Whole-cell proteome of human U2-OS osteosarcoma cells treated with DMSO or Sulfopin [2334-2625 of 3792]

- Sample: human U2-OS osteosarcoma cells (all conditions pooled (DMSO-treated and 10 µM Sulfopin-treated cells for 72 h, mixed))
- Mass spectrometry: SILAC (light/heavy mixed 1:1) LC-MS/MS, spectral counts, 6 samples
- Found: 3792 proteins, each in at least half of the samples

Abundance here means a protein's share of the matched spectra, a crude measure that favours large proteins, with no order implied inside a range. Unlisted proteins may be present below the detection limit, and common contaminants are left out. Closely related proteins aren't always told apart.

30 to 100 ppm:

| gene | protein |
| --- | --- |
| AACS | Acetoacetyl-CoA synthetase |
| AAK1/BMP2K | AP2-associated protein kinase 1 |
| ACTR1B | Beta-centractin |
| ACYP1 | Acylphosphatase-1 |
| ADAM10 | Disintegrin and metalloproteinase domain-containing protein 10 |
| ADGRE5 | Adhesion G protein-coupled receptor E5 |
| AGK | Acylglycerol kinase, mitochondrial |
| AIDA | Axin interactor, dorsalization-associated protein |
| AKAP8L | A-kinase anchor protein 8-like |
| ALDH6A1 | Methylmalonate-semialdehyde/malonate-semialdehyde dehydrogenase [acylating], mitochondrial |
| AP2S1 | AP-2 complex subunit sigma |
| APPL1 | DCC-interacting protein 13-alpha |
| ARAF | Serine/threonine-protein kinase A-Raf |
| ARF5 | ADP-ribosylation factor 5 |
| ARFGEF2 | Brefeldin A-inhibited guanine nucleotide-exchange protein 2 |
| ARHGEF1 | Rho guanine nucleotide exchange factor 1 |
| ARID1B | AT-rich interactive domain-containing protein 1B |
| ARIH1 | E3 ubiquitin-protein ligase ARIH1 |
| ARL2 | ADP-ribosylation factor-like protein 2 |
| ARL6IP4 | ADP-ribosylation factor-like protein 6-interacting protein 4 |
| ARMC1 | Armadillo repeat-containing protein 1 |
| ARMC10 | Armadillo repeat-containing protein 10 |
| ASF1B | Histone chaperone ASF1B |
| ATG4B | Cysteine protease ATG4B |
| AXL | Tyrosine-protein kinase receptor UFO |
| BABAM2 | BRISC and BRCA1-A complex member 2 |
| BCS1L | Mitochondrial chaperone BCS1 |
| BICD2/BICD1 | Protein bicaudal D homolog 2 |
| BNIP2/ATCAY | BCL2/adenovirus E1B 19 kDa protein-interacting protein 2 |
| BRD4 | Bromodomain-containing protein 4 |
| BTAF1 | TATA-binding protein-associated factor 172 |
| CCDC51 | Mitochondrial potassium channel |
| CD109 | CD109 antigen |
| CDC123 | Translation initiation factor eIF2 assembly protein |
| CDC16 | Cell division cycle protein 16 homolog |
| CDC42EP4 | Cdc42 effector protein 4 |
| CDCA2 | Cell division cycle-associated protein 2 |
| CDK7 | Cyclin-dependent kinase 7 |
| CDV3 | Protein CDV3 homolog |
| CFAP20 | Cilia- and flagella-associated protein 20 |
| CFDP1 | Craniofacial development protein 1 |
| CHCHD3 | MICOS complex subunit MIC19 |
| CHD1L | Chromodomain-helicase-DNA-binding protein 1-like |
| CHMP1A | Charged multivesicular body protein 1a |
| CHTF18 | Chromosome transmission fidelity protein 18 homolog |
| CIP2A | Protein CIP2A |
| CNOT7 | CCR4-NOT transcription complex subunit 7 |
| CNOT9 | CCR4-NOT transcription complex subunit 9 |
| COPS7A | COP9 signalosome complex subunit 7a |
| COPS7B | COP9 signalosome complex subunit 7b |
| CPA4 | Carboxypeptidase A4 |
| CRELD2 | Protein disulfide isomerase CRELD2 |
| CRMP1 | Dihydropyrimidinase-related protein 1 |
| CSNK1D | Casein kinase I isoform delta |
| CT45A6/CT45A5/CT45A10/… | Cancer/testis antigen family 45 member A6 |
| CTSC | Dipeptidyl peptidase 1 |
| CTSZ | Cathepsin Z |
| CUL1 | Cullin-1 |
| CUL3 | Cullin-3 |
| DCP1B | mRNA-decapping enzyme 1B |
| DHX40 | Probable ATP-dependent RNA helicase DHX40 |
| DPH5 | Diphthine methyl ester synthase |
| DPP9 | Dipeptidyl peptidase 9 |
| DRAP1 | Dr1-associated corepressor |
| DRG2 | Developmentally-regulated GTP-binding protein 2 |
| DSCC1 | Sister chromatid cohesion protein DCC1 |
| DTD1 | D-aminoacyl-tRNA deacylase 1 |
| DUSP12 | Dual specificity protein phosphatase 12 |
| DYNC1LI2 | Cytoplasmic dynein 1 light intermediate chain 2 |
| EMC2 | ER membrane protein complex subunit 2 |
| EMC7 | Endoplasmic reticulum membrane protein complex subunit 7 |
| EPHB2/EPHB1 | Ephrin type-B receptor 2 |
| EPS8L2 | Epidermal growth factor receptor kinase substrate 8-like protein 2 |
| ERAL1 | GTPase Era, mitochondrial |
| ERGIC1 | Endoplasmic reticulum-Golgi intermediate compartment protein 1 |
| ERGIC2 | Endoplasmic reticulum-Golgi intermediate compartment protein 2 |
| EXOC4 | Exocyst complex component 4 |
| EXOC5 | Exocyst complex component 5 |
| EXOC6B | Exocyst complex component 6B |
| EXOSC5 | Exosome complex component RRP46 |
| EXOSC8 | Exosome complex component RRP43 |
| FADD | FAS-associated death domain protein |
| FAM114A2 | Protein FAM114A2 |
| FLOT2 | Flotillin-2 |
| FTSJ1 | tRNA (cytidine(32)/guanosine(34)-2'-O)-methyltransferase |
| FXR2 | RNA-binding protein FXR2 |
| FYN/LYN/SRC | Tyrosine-protein kinase Fyn |
| GFM1 | Elongation factor G, mitochondrial |
| GNE | Bifunctional UDP-N-acetylglucosamine 2-epimerase/N-acetylmannosamine kinase |
| GNL1 | Guanine nucleotide-binding protein-like 1 |
| GOLGA3 | Golgin subfamily A member 3 |
| GOSR2 | Golgi SNAP receptor complex member 2 |
| GPAT3/GPAT4 | Glycerol-3-phosphate acyltransferase 3 |
| GTPBP10 | GTP-binding protein 10 |
| GYG1 | Glycogenin-1 |
| HBS1L | HBS1-like protein |
| HEBP2 | Heme-binding protein 2 |
| HNRNPLL | Heterogeneous nuclear ribonucleoprotein L-like |
| HSBP1 | Heat shock factor-binding protein 1 |
| HSPA14 | Heat shock 70 kDa protein 14 |
| HTATSF1 | 17S U2 SnRNP complex component HTATSF1 |
| IDH3G | Isocitrate dehydrogenase [NAD] subunit gamma, mitochondrial |
| IFT25 | Intraflagellar transport protein 25 homolog |
| IMP3 | U3 small nucleolar ribonucleoprotein protein IMP3 |
| IMP4 | U3 small nucleolar ribonucleoprotein protein IMP4 |
| IMPDH1 | Inosine-5'-monophosphate dehydrogenase 1 |
| INCENP | Inner centromere protein |
| IRGQ | Immunity-related GTPase family Q protein |
| ITGB5 | Integrin beta-5 |
| JMJD6 | Bifunctional arginine demethylase and lysyl-hydroxylase JMJD6 |
| KAT7 | Histone acetyltransferase KAT7 |
| KDM3B | Lysine-specific demethylase 3B |
| KIF1C/KIF16B/KIF13A/… | Kinesin-like protein KIF1C |
| KIF20A | Kinesin-like protein KIF20A |
| KPNA1 | Importin subunit alpha-5 |
| KRR1 | KRR1 small subunit processome component homolog |
| LAMTOR3 | Ragulator complex protein LAMTOR3 |
| LCP1 | Plastin-2 |
| LGALSL | Galectin-related protein |
| LLGL1 | Lethal(2) giant larvae protein homolog 1 |
| LMAN2L | VIP36-like protein |
| MAD1L1 | Mitotic spindle assembly checkpoint protein MAD1 |
| MAP2K2 | Dual specificity mitogen-activated protein kinase kinase 2 |
| MAP3K20 | Mitogen-activated protein kinase kinase kinase 20 |
| MAP4K4/TNIK | Mitogen-activated protein kinase kinase kinase kinase 4 |
| MAPK14 | Mitogen-activated protein kinase 14 |
| MARCHF5 | E3 ubiquitin-protein ligase MARCHF5 |
| MAVS | Mitochondrial antiviral-signaling protein |
| MCAT | Malonyl-CoA-acyl carrier protein transacylase, mitochondrial |
| MDK | Midkine |
| MED15 | Mediator of RNA polymerase II transcription subunit 15 |
| MED23 | Mediator of RNA polymerase II transcription subunit 23 |
| MED4 | Mediator of RNA polymerase II transcription subunit 4 |
| MICAL2 | [F-actin]-monooxygenase MICAL2 |
| MICALL1 | MICAL-like protein 1 |
| MOB4 | MOB-like protein phocein |
| MRPL21 | Large ribosomal subunit protein bL21m |
| MRPL23 | Large ribosomal subunit protein uL23m |
| MRPL24 | Large ribosomal subunit protein uL24m |
| MRPL4 | Large ribosomal subunit protein uL4m |
| MRPL47 | Large ribosomal subunit protein uL29m |
| MRPS10 | Small ribosomal subunit protein uS10m |
| MTPAP | Poly(A) RNA polymerase, mitochondrial |
| MVD | Diphosphomevalonate decarboxylase |
| NAA40 | N-alpha-acetyltransferase 40 |
| NDUFA11 | NADH dehydrogenase [ubiquinone] 1 alpha subcomplex subunit 11 |
| NDUFA4 | Cytochrome c oxidase subunit NDUFA4 |
| NDUFA5 | NADH dehydrogenase [ubiquinone] 1 alpha subcomplex subunit 5 |
| NDUFA6 | NADH dehydrogenase [ubiquinone] 1 alpha subcomplex subunit 6 |
| NDUFB3 | NADH dehydrogenase [ubiquinone] 1 beta subcomplex subunit 3 |
| NEK7/NEK6 | Serine/threonine-protein kinase Nek7 |
| NF2 | Merlin |
| NFS1 | Cysteine desulfurase |
| NFYA | Nuclear transcription factor Y subunit alpha |
| NUDT10/NUDT11/NUDT4 | Diphosphoinositol polyphosphate phosphohydrolase 3-alpha |
| NUP43 | Nucleoporin Nup43 |
| OPCML/NTM | Opioid-binding protein/cell adhesion molecule |
| OSBPL8/OSBPL5 | Oxysterol-binding protein-related protein 8 |
| OSGEP | tRNA N6-adenosine threonylcarbamoyltransferase |
| OSTF1 | Osteoclast-stimulating factor 1 |
| PACSIN3 | Protein kinase C and casein kinase substrate in neurons protein 3 |
| PARN | Poly(A)-specific ribonuclease PARN |
| PBDC1 | Protein PBDC1 |
| PDCD10 | Programmed cell death protein 10 |
| PEX14 | Peroxisomal membrane protein PEX14 |
| PGLS | 6-phosphogluconolactonase |
| PGP | Glycerol-3-phosphate phosphatase |
| PHF6 | PHD finger protein 6 |
| PI4K2A | Phosphatidylinositol 4-kinase type 2-alpha |
| PIH1D1 | PIH1 domain-containing protein 1 |
| PIK3C2A | Phosphatidylinositol 4-phosphate 3-kinase C2 domain-containing subunit alpha |
| PIK3R4 | Phosphoinositide 3-kinase regulatory subunit 4 |
| PIN1 | Peptidyl-prolyl cis-trans isomerase NIMA-interacting 1 |
| PIR | Pirin |
| PKP2 | Plakophilin-2 |
| PLEKHO2 | Pleckstrin homology domain-containing family O member 2 |
| POFUT1 | GDP-fucose protein O-fucosyltransferase 1 |
| POGLUT3 | Protein O-glucosyltransferase 3 |
| POM121C/POMZP3 | Nuclear envelope pore membrane protein POM 121C |
| POP1 | Ribonucleases P/MRP protein subunit POP1 |
| PPAN | Suppressor of SWI4 1 homolog |
| PPIC | Peptidyl-prolyl cis-trans isomerase C |
| PPIE | Peptidyl-prolyl cis-trans isomerase E |
| PPIL1 | Peptidyl-prolyl cis-trans isomerase-like 1 |
| PPIL3 | Peptidyl-prolyl cis-trans isomerase-like 3 |
| PPP1CC | Serine/threonine-protein phosphatase PP1-gamma catalytic subunit |
| PPP2R5C | Serine/threonine-protein phosphatase 2A 56 kDa regulatory subunit gamma isoform |
| PPWD1 | Peptidylprolyl isomerase domain and WD repeat-containing protein 1 |
| PRAF2 | PRA1 family protein 2 |
| PRC1 | Protein regulator of cytokinesis 1 |
| PRCC | Proline-rich protein PRCC |
| PRKCG/PRKCB/PRKCA | Protein kinase C gamma type |
| PSAP | Prosaposin |
| PTBP2 | Polypyrimidine tract-binding protein 2 |
| PTGR2 | Prostaglandin reductase 2 |
| PTP4A2/PTP4A1 | Protein tyrosine phosphatase type IVA 2 |
| PTPN12 | Tyrosine-protein phosphatase non-receptor type 12 |
| PURA | Transcriptional activator protein Pur-alpha |
| RAB23 | Ras-related protein Rab-23 |
| RAB5A | Ras-related protein Rab-5A |
| RBM34 | RNA-binding protein 34 |
| RBM5 | RNA-binding protein 5 |
| REPS2/REPS1 | RalBP1-associated Eps domain-containing protein 2 |
| RIF1 | Telomere-associated protein RIF1 |
| RNASEH2B | Ribonuclease H2 subunit B |
| RNF213 | E3 ubiquitin-protein ligase RNF213 |
| RNF40 | E3 ubiquitin-protein ligase BRE1B |
| ROCK1 | Rho-associated protein kinase 1 |
| RPL36 | Large ribosomal subunit protein eL36 |
| RPS29 | Small ribosomal subunit protein uS14 |
| RUNX1 | Runt-related transcription factor 1 |
| S100A11 | Protein S100-A11 |
| SAP30BP | SAP30-binding protein |
| SAR1B | Small COPII coat GTPase SAR1B |
| SCCPDH | Saccharopine dehydrogenase-like oxidoreductase |
| SCPEP1 | Retinoid-inducible serine carboxypeptidase |
| SCYL2 | SCY1-like protein 2 |
| SDC1 | Syndecan-1 |
| SDF2L1 | Stromal cell-derived factor 2-like protein 1 |
| SDSL | Serine dehydratase-like |
| SEC24A | Protein transport protein Sec24A |
| SEC61B | Protein transport protein Sec61 subunit beta |
| SEPTIN6 | Septin-6 |
| SERPINB8 | Serpin B8 |
| SERPINE1 | Plasminogen activator inhibitor 1 |
| SH3BGRL3 | SH3 domain-binding glutamic acid-rich-like protein 3 |
| SKA3 | Spindle and kinetochore-associated protein 3 |
| SLC1A4 | Neutral amino acid transporter A |
| SLC30A1 | Proton-coupled zinc antiporter SLC30A1 |
| SMAD3 | Mothers against decapentaplegic homolog 3 |
| SMARCA1 | SWI/SNF-related matrix-associated actin-dependent regulator of chromatin subfamily A member 1 |
| SMG9 | Nonsense-mediated mRNA decay factor SMG9 |
| SNX17 | Sorting nexin-17 |
| SOAT1 | Sterol O-acyltransferase 1 |
| SP100/SP140L | Nuclear autoantigen Sp-100 |
| SPECC1L | Cytospin-A |
| SPG21 | Maspardin |
| SPRYD4 | SPRY domain-containing protein 4 |
| SQLE | Squalene monooxygenase |
| SREK1 | Splicing regulatory glutamine/lysine-rich protein 1 |
| SRSF4 | Serine/arginine-rich splicing factor 4 |
| STAT2 | Signal transducer and activator of transcription 2 |
| STK39 | STE20/SPS1-related proline-alanine-rich protein kinase |
| STOM | Stomatin |
| STRBP | Spermatid perinuclear RNA-binding protein |
| STX12 | Syntaxin-12 |
| STX5 | Syntaxin-5 |
| SUCLA2 | Succinate--CoA ligase [ADP-forming] subunit beta, mitochondrial |
| SUPV3L1 | ATP-dependent RNA helicase SUPV3L1, mitochondrial |
| SWAP70 | Switch-associated protein 70 |
| TAF5 | Transcription initiation factor TFIID subunit 5 |
| TBC1D13 | TBC1 domain family member 13 |
| TBC1D4 | TBC1 domain family member 4 |
| TBK1 | Serine/threonine-protein kinase TBK1 |
| TBL2 | Transducin beta-like protein 2 |
| THY1 | Thy-1 membrane glycoprotein |
| TMEM109 | Voltage-gated monoatomic cation channel TMEM109 |
| TMEM167A | Protein kish-A |
| TMEM30A | Cell cycle control protein 50A |
| TPBG | Trophoblast glycoprotein |
| TRAF1 | TNF receptor-associated factor 1 |
| TRIM56 | E3 ubiquitin-protein ligase TRIM56 |
| TRMT5 | tRNA (guanine(37)-N(1))-methyltransferase |
| TRMT61A | tRNA (adenine(58)-N(1))-methyltransferase catalytic subunit TRMT61A |
| TSG101 | Tumor susceptibility gene 101 protein |
| TUBA4A | Tubulin alpha-4A chain |
| TXLNGY/TXLNG | Putative gamma-taxilin 2 |
| TXNL4A | Thioredoxin-like protein 4A |
| UBE2C | Ubiquitin-conjugating enzyme E2 C |
| UBE2E3 | Ubiquitin-conjugating enzyme E2 E3 |
| UBE2I | SUMO-conjugating enzyme UBC9 |
| UBE4A | Ubiquitin conjugation factor E4 A |
| UBFD1 | Ubiquitin domain-containing protein UBFD1 |
| UBP1 | Upstream-binding protein 1 |
| USP36 | Ubiquitin carboxyl-terminal hydrolase 36 |
| UTP3 | Something about silencing protein 10 |
| VCPIP1 | Deubiquitinating protein VCPIP1 |
| VPS33A | Vacuolar protein sorting-associated protein 33A |
| VPS37B | Vacuolar protein sorting-associated protein 37B |
| VTI1B | Vesicle transport through interaction with t-SNAREs homolog 1B |
| WBP2 | WW domain-binding protein 2 |
| WDR26 | WD repeat-containing protein 26 |
| WDR46 | WD repeat-containing protein 46 |
| WDR82 | WD repeat-containing protein 82 |
| XPNPEP3 | Xaa-Pro aminopeptidase 3 |
| XRCC1 | DNA repair protein XRCC1 |
| YME1L1 | ATP-dependent zinc metalloprotease YME1L1 |
| YRDC | Threonylcarbamoyl-AMP synthase |
| ZMIZ1 | Zinc finger MIZ domain-containing protein 1 |
| ZNF384 | Zinc finger protein 384 |
| ZNRD2 | Protein ZNRD2 |
| ZWINT | Outer kinetochore KNL1 complex subunit ZWINT |